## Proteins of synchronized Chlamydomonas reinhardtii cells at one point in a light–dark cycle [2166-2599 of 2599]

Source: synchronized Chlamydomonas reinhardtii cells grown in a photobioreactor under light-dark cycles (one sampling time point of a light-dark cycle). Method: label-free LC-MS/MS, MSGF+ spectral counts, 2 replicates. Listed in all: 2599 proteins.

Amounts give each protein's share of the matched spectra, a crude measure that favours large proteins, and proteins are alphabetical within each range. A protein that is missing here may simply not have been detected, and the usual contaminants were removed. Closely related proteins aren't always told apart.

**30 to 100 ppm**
gene name	name
CAO	Chlorophyllide a oxygenase, chloroplastic
CCS1	Cytochrome c biogenesis protein CCS1, chloroplastic
CFAP61	Cilia- and flagella-associated protein 61
CHLREDRAFT_24358	Tektin
CHLRE_01g000150v5	Zinc-nutrition responsive transporter
CHLRE_01g002050v5	Acid phosphatase
CHLRE_01g002250v5	N-acetyltransferase domain-containing protein
CHLRE_01g002350v5	NEDD8-activating enzyme E1 regulatory subunit
CHLRE_01g002400v5	Fungal lipase-type domain-containing protein
CHLRE_01g009900v5	Uncharacterized protein
CHLRE_01g012300v5	Nudix hydrolase domain-containing protein
CHLRE_01g015750v5	NIPSNAP domain-containing protein
CHLRE_01g016556v5	Casein kinase II subunit beta
CHLRE_01g016900v5	Uncharacterized protein
CHLRE_01g017750v5	Protein kinase domain-containing protein
CHLRE_01g020400v5	WD40 repeat-containing protein SMU1
CHLRE_01g022650v5	Beta-ureidopropionase
CHLRE_01g028450v5	Radical SAM core domain-containing protein
CHLRE_01g028650v5	Aminoglycoside phosphotransferase domain-containing protein
CHLRE_01g030250v5	3'(2'),5'-bisphosphate nucleotidase
CHLRE_01g030550v5	UBA domain-containing protein
CHLRE_01g031050v5	Transcription elongation factor SPT5
CHLRE_01g031750v5	RNA-binding protein NOB1
CHLRE_01g037150v5	CBS domain-containing protein
CHLRE_01g038550v5	Uncharacterized protein
CHLRE_01g040300v5	catechol O-methyltransferase
CHLRE_01g042850v5	Cytochrome b5 heme-binding domain-containing protein
CHLRE_01g044400v5	Uncharacterized protein
CHLRE_01g050150v5	NADH:flavin oxidoreductase/NADH oxidase N-terminal domain-containing protein
CHLRE_01g051100v5	SKI-interacting protein SKIP SNW domain-containing protein
CHLRE_01g061442v5	Elongin-C
CHLRE_01g070202v5	Uncharacterized protein
CHLRE_02g074150v5	histidine kinase
CHLRE_02g077650v5	Tyrosine specific protein phosphatases domain-containing protein
CHLRE_02g079300v5	Uncharacterized protein
CHLRE_02g081600v5	procollagen-proline 4-dioxygenase
CHLRE_02g081650v5	DUF7906 domain-containing protein
CHLRE_02g083550v5	FAD-binding domain-containing protein
CHLRE_02g084050v5	Translocation protein SEC62
CHLRE_02g084650v5	Importin N-terminal domain-containing protein
CHLRE_02g086100v5	Uncharacterized protein
CHLRE_02g086700v5	Conserved oligomeric Golgi complex subunit 7
CHLRE_02g088400v5	PDZ domain-containing protein
CHLRE_02g090600v5	Uncharacterized protein
CHLRE_02g093950v5	UMP kinase
CHLRE_02g095070v5	Signal recognition particle 19 kDa protein
CHLRE_02g095100v5	Pyridoxamine 5'-phosphate oxidase Alr4036 family FMN-binding domain-containing protein
CHLRE_02g095105v5	Uncharacterized protein
CHLRE_02g095111v5	Uncharacterized protein
CHLRE_02g099500v5	Uncharacterized protein
CHLRE_02g100200v5	Mitochondrial NADH:ubiquinone oxidoreductase 19 kDa subunit
CHLRE_02g101850v5	Uncharacterized protein
CHLRE_02g102450v5	Uncharacterized protein
CHLRE_02g104350v5	Thioredoxin domain-containing protein
CHLRE_02g105650v5	Uncharacterized protein
CHLRE_02g106300v5	Uncharacterized protein
CHLRE_02g108250v5	Selenoprotein O
CHLRE_02g110500v5	K Homology domain-containing protein
CHLRE_02g112150v5	Phospholipase B-like
CHLRE_02g113700v5	UVR domain-containing protein
CHLRE_02g117500v5	hexokinase
CHLRE_02g141606v5	Dynein axonemal heavy chain 7
CHLRE_02g142126v5	Uncharacterized protein
CHLRE_02g143667v5	Plastid lipid-associated protein/fibrillin conserved domain-containing protein
CHLRE_02g144850v5	Uncharacterized protein
CHLRE_02g147650v5	Mannose-6-phosphate isomerase
CHLRE_02g147850v5	Uncharacterized protein
CHLRE_03g144767v5	Diphthine--ammonia ligase
CHLRE_03g144827v5	GCK domain-containing protein
CHLRE_03g144847v5	Pyruvate kinase
CHLRE_03g152900v5	Calcineurin-like phosphoesterase domain-containing protein
CHLRE_03g158050v5	Protein-serine/threonine phosphatase
CHLRE_03g167101v5	Uncharacterized protein
CHLRE_03g169700v5	CR004 protein
CHLRE_03g169850v5	cysteine--tRNA ligase
CHLRE_03g173000v5	Uncharacterized protein
CHLRE_03g173900v5	RING-type E3 ubiquitin transferase
CHLRE_03g174050v5	ABC transporter, multidrug resistance associated protein
CHLRE_03g174900v5	SAM domain-containing protein
CHLRE_03g178400v5	Uncharacterized protein
CHLRE_03g178600v5	DNA topoisomerase I
CHLRE_03g182600v5	Uncharacterized protein
CHLRE_03g182900v5	Uncharacterized protein
CHLRE_03g185250v5	Starch synthase, chloroplastic/amyloplastic
CHLRE_03g185500v5	Inositol hexakisphosphate and diphosphoinositol-pentakisphosphate kinase
CHLRE_03g185600v5	Lipoyl-binding domain-containing protein
CHLRE_03g185650v5	Cilia- and flagella-associated protein 251
CHLRE_03g186550v5	Telomere length regulation protein conserved domain-containing protein
CHLRE_03g188500v5	Uncharacterized protein
CHLRE_03g191900v5	Ubiquitin-like domain-containing protein
CHLRE_03g196950v5	ADP-ribosylglycohydrolase
CHLRE_03g200050v5	EF-hand domain-containing protein
CHLRE_03g200991v5	Protein BCCIP homolog
CHLRE_03g202400v5	Mitochondrial carrier protein
CHLRE_03g205550v5	Uncharacterized protein
CHLRE_03g205600v5	Uncharacterized protein
CHLRE_03g207000v5	Uncharacterized protein
CHLRE_03g213425v5	Uncharacterized protein
CHLRE_04g213100v5	Uncharacterized protein
CHLRE_04g213905v5	RRM domain-containing protein
CHLRE_04g215400v5	Protein kinase domain-containing protein
CHLRE_04g217934v5	Uncharacterized protein
CHLRE_04g219250v5	Osm-6-like protein
CHLRE_04g219950v5	RRM domain-containing protein
CHLRE_04g221250v5	Uncharacterized protein
CHLRE_04g224150v5	glycerol kinase
CHLRE_04g225900v5	Uncharacterized protein
CHLRE_04g228800v5	Protein kinase domain-containing protein
CHLRE_04g229350v5	[phosphatase 2A protein]-leucine-carboxy methyltransferase
CHLRE_04g229948v5	tRNA-dihydrouridine(47) synthase [NAD(P)(+)]
CHLRE_05g232750v5	non-specific serine/threonine protein kinase
CHLRE_05g232752v5	Uncharacterized protein
CHLRE_05g234661v5	AAA+ ATPase domain-containing protein
CHLRE_05g234700v5	Pyruvate kinase
CHLRE_05g237000v5	Methionine aminopeptidase
CHLRE_05g237050v5	Uncharacterized protein
CHLRE_05g238900v5	RNA helicase
CHLRE_05g242950v5	Mitochondrial ribosomal protein L22
CHLRE_05g243050v5	Thioredoxin domain-containing protein
CHLRE_05g247950v5	Uncharacterized protein
CHLRE_05g248100v5	Uncharacterized protein
CHLRE_06g254600v5	Uncharacterized protein
CHLRE_06g255950v5	Uncharacterized protein
CHLRE_06g256750v5	Acyl-[acyl-carrier-protein] hydrolase
CHLRE_06g259600v5	Uncharacterized protein
CHLRE_06g262650v5	RAP domain-containing protein
CHLRE_06g262850v5	Uncharacterized protein
CHLRE_06g263800v5	Uncharacterized protein
CHLRE_06g265100v5	ABC transporter domain-containing protein
CHLRE_06g266900v5	Uncharacterized protein
CHLRE_06g271700v5	Peptidase M20 dimerisation domain-containing protein
CHLRE_06g273050v5	Uncharacterized protein
CHLRE_06g274400v5	Alpha N-terminal protein methyltransferase 1
CHLRE_06g274700v5	Ubiquitin thioesterase OTU
CHLRE_06g275300v5	NFACT RNA-binding domain-containing protein
CHLRE_06g275650v5	Uncharacterized protein
CHLRE_06g276001v5	Uncharacterized protein
CHLRE_06g278175v5	Uncharacterized protein
CHLRE_06g278183v5	Uncharacterized protein
CHLRE_06g278215v5	3-hydroxyisobutyryl-CoA hydrolase
CHLRE_06g278245v5	Rieske domain-containing protein
CHLRE_06g278261v5	Uncharacterized protein
CHLRE_06g278500v5	tRNA (guanine(9)-N(1))-methyltransferase
CHLRE_06g281800v5	Uncharacterized protein
CHLRE_06g283300v5	Uncharacterized protein
CHLRE_06g288350v5	Transcription initiation factor IIF subunit alpha
CHLRE_06g288400v5	Mitochondrial ribosomal protein S11
CHLRE_06g289850v5	1,4-alpha-glucan branching enzyme
CHLRE_06g293051v5	Ammonium transporter
CHLRE_06g294750v5	Uncharacterized protein
CHLRE_06g296400v5	Isovaleryl-CoA dehydrogenase, mitochondrial
CHLRE_06g296983v5	SUMO-activating enzyme subunit
CHLRE_06g297750v5	Splicing factor 3a, subunit 3
CHLRE_06g298300v5	PROP1-like PPR domain-containing protein
CHLRE_06g302600v5	VHS domain-containing protein
CHLRE_06g303700v5	Uncharacterized protein
CHLRE_06g304100v5	C-CAP/cofactor C-like domain-containing protein
CHLRE_06g308900v5	Bacterial surface antigen (D15) domain-containing protein
CHLRE_06g311850v5	Haloacid dehalogenase-like hydrolase
CHLRE_07g321300v5	YdbS-like PH domain-containing protein
CHLRE_07g321850v5	Activator of Hsp90 ATPase AHSA1-like N-terminal domain-containing protein
CHLRE_07g324550v5	Putative D-lactate dehydrogenase
CHLRE_07g325600v5	Glutaredoxin domain-containing protein
CHLRE_07g330300v5	RRM domain-containing protein
CHLRE_07g332500v5	Glycosyltransferase
CHLRE_07g332800v5	U3 small nucleolar RNA-associated protein 22
CHLRE_07g334750v5	PPM-type phosphatase domain-containing protein
CHLRE_07g336350v5	RRM domain-containing protein
CHLRE_07g338250v5	YbaK/aminoacyl-tRNA synthetase-associated domain-containing protein
CHLRE_07g338900v5	RRM domain-containing protein
CHLRE_07g340900v5	Cytokinin riboside 5'-monophosphate phosphoribohydrolase
CHLRE_07g346418v5	SET domain-containing protein
CHLRE_07g349300v5	Uncharacterized protein
CHLRE_07g353230v5	ADP-ribosylhydrolase ARH3
CHLRE_07g353700v5	Uncharacterized protein
CHLRE_07g354100v5	Elongator complex protein 3
CHLRE_07g357900v5	Calnexin
CHLRE_08g358539v5	Activator of Hsp90 ATPase AHSA1-like N-terminal domain-containing protein
CHLRE_08g358549v5	Uncharacterized protein
CHLRE_08g361850v5	Uncharacterized protein
CHLRE_08g364450v5	Uncharacterized protein
CHLRE_08g366150v5	Uncharacterized protein
CHLRE_08g367300v5	Uncharacterized protein
CHLRE_08g369150v5	ABC1 atypical kinase-like domain-containing protein
CHLRE_08g369300v5	procollagen-proline 4-dioxygenase
CHLRE_08g376150v5	Diphthamide biosynthesis protein 2
CHLRE_08g377150v5	Uncharacterized protein
CHLRE_08g379950v5	Fe2OG dioxygenase domain-containing protein
CHLRE_08g382300v5	CCB4
CHLRE_08g382850v5	Complex 1 LYR protein domain-containing protein
CHLRE_08g383650v5	Nuclear pore complex protein Nup85
CHLRE_09g386113v5	Insulin-degrading enzyme
CHLRE_09g386700v5	Kinesin-like protein
CHLRE_09g386736v5	Cilia- and flagella-associated protein 44
CHLRE_09g386743v5	Uncharacterized protein
CHLRE_09g386756v5	Methyltransferase FkbM domain-containing protein
CHLRE_09g387245v5	dolichyl-diphosphooligosaccharide--protein glycotransferase
CHLRE_09g388208v5	Pirin N-terminal domain-containing protein
CHLRE_09g388282v5	Small ribosomal subunit protein bS18c
CHLRE_09g389356v5	Uncharacterized protein
CHLRE_09g389393v5	YchJ-like middle NTF2-like domain-containing protein
CHLRE_09g390282v5	Uncharacterized protein
CHLRE_09g390319v5	SEC7 domain-containing protein
CHLRE_09g390604v5	Uncharacterized protein
CHLRE_09g391171v5	Glutamine amidotransferase type-2 domain-containing protein
CHLRE_09g393950v5	AAA+ ATPase domain-containing protein
CHLRE_09g394065v5	SAP domain-containing protein
CHLRE_09g395600v5	Uncharacterized protein
CHLRE_09g395621v5	Uncharacterized protein
CHLRE_09g396500v5	Sucrose phosphatase-like domain-containing protein
CHLRE_09g398067v5	peptidylprolyl isomerase
CHLRE_09g401330v5	Uncharacterized protein
CHLRE_09g401350v5	Plastid lipid-associated protein/fibrillin conserved domain-containing protein
CHLRE_09g401700v5	Uncharacterized protein
CHLRE_09g402404v5	EF-hand domain-containing protein
CHLRE_09g403145v5	Uncharacterized protein
CHLRE_09g403182v5	S1 motif domain-containing protein
CHLRE_09g404400v5	Histone deacetylase complex subunit SAP18
CHLRE_09g405400v5	Uncharacterized protein
CHLRE_09g405450v5	Uncharacterized protein
CHLRE_09g407016v5	CobW/HypB/UreG nucleotide-binding domain-containing protein
CHLRE_09g407250v5	Uncharacterized protein
CHLRE_09g407650v5	Uncharacterized protein
CHLRE_09g407850v5	Uncharacterized protein
CHLRE_09g407950v5	Uncharacterized protein
CHLRE_09g408550v5	THIF-type NAD/FAD binding fold domain-containing protein
CHLRE_09g409850v5	Uncharacterized protein
CHLRE_09g412150v5	Pentacotripeptide-repeat region of PRORP domain-containing protein
CHLRE_09g413750v5	4-aminobutyrate aminotransferase
CHLRE_09g414200v5	Uncharacterized protein
CHLRE_09g415600v5	CBM20 domain-containing protein
CHLRE_10g417500v5	peptidylprolyl isomerase
CHLRE_10g417750v5	Patatin
CHLRE_10g418950v5	Kinesin motor domain-containing protein
CHLRE_10g419750v5	Plastid-encoded RNA polymerase subunit alpha
CHLRE_10g420100v5	J domain-containing protein
CHLRE_10g421850v5	AD domain-containing protein
CHLRE_10g422000v5	tRNA (guanine(26)-N(2))-dimethyltransferase
CHLRE_10g423400v5	tRNA-dihydrouridine(47) synthase [NAD(P)(+)]
CHLRE_10g430350v5	Uncharacterized protein
CHLRE_10g430400v5	Ribosomal protein L37
CHLRE_10g430450v5	ACT domain-containing protein
CHLRE_10g433050v5	Dynamin-type G domain-containing protein
CHLRE_10g433100v5	Uncharacterized protein
CHLRE_10g433400v5	Mitochondrial pyruvate carrier
CHLRE_10g438100v5	Phosphoglycolate phosphatase
CHLRE_10g439000v5	ABC transporter domain-containing protein
CHLRE_10g440400v5	Uncharacterized protein
CHLRE_10g451400v5	Molybdopterin biosynthesis protein CNX1
CHLRE_10g456000v5	NAD(P)H dehydrogenase (quinone)
CHLRE_10g461000v5	Uncharacterized protein
CHLRE_10g461950v5	Proteasome subunit beta
CHLRE_10g463300v5	DUF7906 domain-containing protein
CHLRE_10g466850v5	peptidylprolyl isomerase
CHLRE_11g467541v5	CBS domain-containing protein
CHLRE_11g467544v5	isopentenyl-diphosphate Delta-isomerase
CHLRE_11g467630v5	Amidase domain-containing protein
CHLRE_11g467682v5	Serine hydrolase domain-containing protein
CHLRE_11g467717v5	CN hydrolase domain-containing protein
CHLRE_11g475350v5	Anamorsin homolog
CHLRE_11g476200v5	C3H1-type domain-containing protein
CHLRE_11g478128v5	ABC transporter domain-containing protein
CHLRE_11g478850v5	Plastid lipid-associated protein/fibrillin conserved domain-containing protein
CHLRE_11g478950v5	Uncharacterized protein
CHLRE_11g482750v5	Importin N-terminal domain-containing protein
CHLRE_12g483850v5	Uncharacterized protein
CHLRE_12g489150v5	SH2 domain-containing protein
CHLRE_12g491500v5	NEDD8-activating enzyme E1 catalytic subunit
CHLRE_12g494550v5	RRM domain-containing protein
CHLRE_12g500650v5	RNB domain-containing protein
CHLRE_12g501100v5	TRAM domain-containing protein
CHLRE_12g502050v5	Uncharacterized protein
CHLRE_12g502250v5	Plastid lipid-associated protein/fibrillin conserved domain-containing protein
CHLRE_12g503350v5	Plastid lipid-associated protein/fibrillin conserved domain-containing protein
CHLRE_12g507300v5	Ribosome biogenesis protein NSA2 homolog
CHLRE_12g507450v5	Uncharacterized protein
CHLRE_12g508300v5	Uncharacterized protein
CHLRE_12g508850v5	Uncharacterized protein
CHLRE_12g510900v5	Uncharacterized protein
CHLRE_12g511700v5	Uncharacterized protein
CHLRE_12g514900v5	Mitochondrial import inner membrane translocase subunit
CHLRE_12g518107v5	Uncharacterized protein
CHLRE_12g519000v5	phosphoribosylanthranilate isomerase
CHLRE_12g522000v5	Uncharacterized protein
CHLRE_12g522550v5	Kinesin-like protein
CHLRE_12g525150v5	Uncharacterized protein
CHLRE_12g526750v5	RNA-binding protein 8A
CHLRE_12g534350v5	3-hydroxybutyryl-CoA dehydrogenase
CHLRE_12g536900v5	CobW C-terminal domain-containing protein
CHLRE_12g537050v5	Uncharacterized protein
CHLRE_12g538100v5	Uncharacterized protein
CHLRE_12g540500v5	Peroxisomal biogenesis factor 11
CHLRE_12g542450v5	RNA helicase
CHLRE_12g542800v5	DNA-directed RNA polymerase subunit beta
CHLRE_12g542950v5	Nucleoporin Nup54 alpha-helical domain-containing protein
CHLRE_12g543100v5	tRNA (adenine(58)-N(1))-methyltransferase non-catalytic subunit TRM6
CHLRE_12g547050v5	Uncharacterized protein
CHLRE_12g549450v5	Fumarylacetoacetase-like C-terminal domain-containing protein
CHLRE_12g550750v5	Succinate dehydrogenase assembly factor 2, mitochondrial
CHLRE_12g551100v5	Uncharacterized protein
CHLRE_12g551500v5	J domain-containing protein
CHLRE_12g553700v5	DSBA-like thioredoxin domain-containing protein
CHLRE_12g554750v5	Ubiquitin-like domain-containing protein
CHLRE_12g555803v5	FAD/NAD(P)-binding domain-containing protein
CHLRE_12g557700v5	Metallo-beta-lactamase domain-containing protein
CHLRE_12g557800v5	Programmed cell death protein 5
CHLRE_13g564000v5	Phosphoglycerate mutase
CHLRE_13g566150v5	rRNA methyltransferase 1, mitochondrial
CHLRE_13g566250v5	Uncharacterized protein
CHLRE_13g566300v5	Uncharacterized protein
CHLRE_13g566850v5	Uncharacterized protein
CHLRE_13g567100v5	FAD-binding PCMH-type domain-containing protein
CHLRE_13g569200v5	Signal recognition particle 54 kDa protein
CHLRE_13g573800v5	Uridine kinase
CHLRE_13g576100v5	Protein kinase domain-containing protein
CHLRE_13g577900v5	Chromatin target of PRMT1 protein C-terminal domain-containing protein
CHLRE_13g579734v5	Mannosyl-oligosaccharide glucosidase
CHLRE_13g580050v5	AAA+ ATPase domain-containing protein
CHLRE_13g580650v5	Serine/threonine-protein phosphatase 2A activator
CHLRE_13g585350v5	Thioredoxin domain-containing protein
CHLRE_13g586350v5	Photolyase/cryptochrome alpha/beta domain-containing protein
CHLRE_13g588700v5	Uncharacterized protein
CHLRE_13g590300v5	CYTH domain-containing protein
CHLRE_13g592150v5	DEAD-box ATP-dependent RNA helicase 21
CHLRE_13g603000v5	PDEase domain-containing protein
CHLRE_13g603850v5	Uncharacterized protein
CHLRE_13g604150v5	Uncharacterized protein
CHLRE_13g606750v5	C3H1-type domain-containing protein
CHLRE_13g606850v5	Uncharacterized protein
CHLRE_14g609300v5	Uncharacterized protein
CHLRE_14g611850v5	Transmembrane 9 superfamily member
CHLRE_14g612633v5	Pherophorin domain-containing protein
CHLRE_14g612700v5	Dynein regulatory complex subunit 7
CHLRE_14g613350v5	Ubiquitin fusion degradation protein
CHLRE_14g614800v5	Uncharacterized protein
CHLRE_14g614850v5	Flagellar associated protein
CHLRE_14g617600v5	Protease Do-like PDZ domain-containing protein
CHLRE_14g619550v5	Proteasome subunit alpha type-3
CHLRE_14g621000v5	Crooked neck protein
CHLRE_14g625500v5	Uncharacterized protein
CHLRE_14g625550v5	Flagellar associated protein
CHLRE_14g626350v5	Uncharacterized protein
CHLRE_14g627900v5	Splicing factor subunit
CHLRE_14g629650v5	Urease accessory protein UreH-like transmembrane domain-containing protein
CHLRE_14g630871v5	CobW C-terminal domain-containing protein
CHLRE_14g631900v5	EndoU domain-containing protein
CHLRE_14g633550v5	SCP2 domain-containing protein
CHLRE_14g633650v5	PRP1 splicing factor N-terminal domain-containing protein
CHLRE_15g638550v5	RAP domain-containing protein
CHLRE_15g641600v5	DUF2237 domain-containing protein
CHLRE_16g654450v5	Uncharacterized protein
CHLRE_16g657550v5	Uncharacterized protein
CHLRE_16g658526v5	Uncharacterized protein
CHLRE_16g662702v5	RRM domain-containing protein
CHLRE_16g663350v5	Uncharacterized protein
CHLRE_16g665450v5	MIR domain-containing protein
CHLRE_16g670617v5	Uncharacterized protein
CHLRE_16g671950v5	GIY-YIG domain-containing protein
CHLRE_16g672300v5	HMG box domain-containing protein
CHLRE_16g673700v5	Bms1-type G domain-containing protein
CHLRE_16g674250v5	RRM domain-containing protein
CHLRE_16g674700v5	ADP-ribosylglycohydrolase
CHLRE_16g675300v5	Major facilitator superfamily (MFS) profile domain-containing protein
CHLRE_16g675450v5	Short-chain dehydrogenase/reductase
CHLRE_16g675500v5	peptidylprolyl isomerase
CHLRE_16g675637v5	Small ubiquitin-related modifier
CHLRE_16g676850v5	AAA+ ATPase domain-containing protein
CHLRE_16g677900v5	Uncharacterized protein
CHLRE_16g678000v5	Uncharacterized protein
CHLRE_16g680450v5	DUF7906 domain-containing protein
CHLRE_16g682350v5	RBR-type E3 ubiquitin transferase
CHLRE_16g684900v5	Uncharacterized protein
CHLRE_16g687518v5	Translation initiation factor eIF2B subunit alpha
CHLRE_16g688550v5	Uncharacterized protein
CHLRE_16g689650v5	Autophagy-related protein
CHLRE_16g689700v5	D-isomer specific 2-hydroxyacid dehydrogenase NAD-binding domain-containing protein
CHLRE_16g689983v5	Cytochrome c synthesis 4 protein
CHLRE_16g691352v5	Uncharacterized protein
CHLRE_16g694202v5	MYND-type domain-containing protein
CHLRE_16g694208v5	PHD-type domain-containing protein
CHLRE_16g695800v5	CBM20 domain-containing protein
CHLRE_17g696350v5	Uncharacterized protein
CHLRE_17g696900v5	Protein kinase domain-containing protein
CHLRE_17g697624v5	Uncharacterized protein
CHLRE_17g700100v5	L-dopachrome isomerase
CHLRE_17g706600v5	Uncharacterized protein
CHLRE_17g706800v5	Isochorismatase-like domain-containing protein
CHLRE_17g706850v5	Transmembrane protein 115
CHLRE_17g706950v5	Uncharacterized protein
CHLRE_17g708100v5	Hypoxanthine phosphoribosyltransferase
CHLRE_17g708350v5	Uncharacterized protein
CHLRE_17g709950v5	Uncharacterized protein
CHLRE_17g711650v5	CS domain-containing protein
CHLRE_17g713850v5	serine O-acetyltransferase
CHLRE_17g718650v5	Uncharacterized protein
CHLRE_17g720500v5	Calponin-homology (CH) domain-containing protein
CHLRE_17g721900v5	Conserved oligomeric Golgi complex subunit 5
CHLRE_17g722150v5	3-ketoacyl-CoA synthase
CHLRE_17g726000v5	tRNA nucleotidyltransferase/poly(A) polymerase RNA and SrmB- binding domain-containing protein
CHLRE_17g728150v5	Uncharacterized protein
CHLRE_17g730250v5	Uncharacterized protein
CHLRE_17g731050v5	ABC transporter domain-containing protein
CHLRE_17g735350v5	Uncharacterized protein
CHLRE_17g738200v5	PRC-barrel domain-containing protein
CHLRE_17g744997v5	Uncharacterized protein
CHLRE_17g745697v5	Protein ENHANCED DISEASE RESISTANCE 2 C-terminal domain-containing protein
CHLRE_18g748397v5	Uncharacterized protein
CHLRE_19g751347v5	Uncharacterized protein
CHLRE_24g755197v5	Uncharacterized protein
CHLRE_24g755297v5	Small ribosomal subunit protein uS10 domain-containing protein
CHLRE_26g756597v5	Uncharacterized protein
CHLRE_26g756747v5	Uncharacterized protein
CHLRE_50g761447v5	SAM-dependent MTase RsmB/NOP-type domain-containing protein
Cre02.g084300.t1.2	
Cre02.g113400.t1.2	
Cre03.g152850.t1.2	
Cre03.g183850.t1.2	
Cre06.g251800.t1.2	
Cre06.g254150.t1.2	
Cre09.g388800.t1.2	
Cre09.g394701.t1.1	
Cre10.g449250.t1.2	
Cre12.g494400.t1.2	
Cre12.g499500.t1.1	
Cre12.g538750.t1.2	
CreCp.g009450_psaA-exon2	
CreMt.g000500_nad5	
DRC10	Dynein regulatory complex protein 10
IFT172	Intraflagellar transport protein 172
IFT74	Intraflagellar transport protein 74
Q39618	SF-assemblin
RSP1	Flagellar radial spoke protein 1
RSP6	Flagellar radial spoke protein 6
TUBG	Tubulin gamma chain